## 3-isopropylmalate dehydratase (leu2), Schizosaccharomyces pombe [O14289]

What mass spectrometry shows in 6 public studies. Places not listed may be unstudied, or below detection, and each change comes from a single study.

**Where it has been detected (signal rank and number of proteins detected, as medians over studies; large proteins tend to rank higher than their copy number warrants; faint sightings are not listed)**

cultured cells: rank 210 of 1800 (4 studies, 43 to 260)

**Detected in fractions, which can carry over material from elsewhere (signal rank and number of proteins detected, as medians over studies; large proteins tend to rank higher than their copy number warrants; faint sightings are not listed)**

cultured cells, culture medium: rank 290 of 2800 (1 study)

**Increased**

phosphate starvation for 12 h vs phosphate-replete medium, in culture medium of Schizosaccharomyces pombe cells grown in defined synthetic medium for 12 h: 3.6× (n=3)

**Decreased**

phosphate-free medium for 8 h vs before starvation, in Schizosaccharomyces pombe whole-cell lysates: 1.6×
phosphate-free medium for 12 h vs before starvation, in Schizosaccharomyces pombe whole-cell lysates: 1.7×
phosphate-free medium for 24 h vs before starvation, in Schizosaccharomyces pombe whole-cell lysates: 2×